# Sus scrofa Fucose-1-phosphate guanylyltransferase (FPGT)

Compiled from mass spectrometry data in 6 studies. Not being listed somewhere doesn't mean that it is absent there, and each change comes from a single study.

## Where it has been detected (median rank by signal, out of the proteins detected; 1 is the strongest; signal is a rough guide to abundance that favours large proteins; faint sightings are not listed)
• lung  #2800 of 6100 (1 study)
• pancreas  #3100 of 6500 (2 studies, 1900 to 4200)
• caudate nucleus  #2800 of 5100 (1 study)
• left atrium  #3100 of 5200 (1 study)
• right atrium  #3600 of 5200 (1 study)

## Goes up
• longissimus dorsi muscle of large-body Lijiang pigs; 6 months vs 0 months old, large-body Lijiang pigs: 1.6× (n=3)
• longissimus dorsi muscle of small-body Lijiang pigs; 6 months vs 0 months old, small-body Lijiang pigs: 2.2× (n=3)